Equus caballus THAP4 (THAP domain containing 4)

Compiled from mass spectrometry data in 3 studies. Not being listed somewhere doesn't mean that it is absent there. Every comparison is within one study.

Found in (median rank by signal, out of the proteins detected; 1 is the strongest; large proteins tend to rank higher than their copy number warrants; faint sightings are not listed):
left ventricle  #1300 of 3600 (2 studies, 1000 to 1600)
right ventricle  #2300 of 4600 (1 study)
left atrium  #1900 of 3100 (3 studies, 240 to 2400)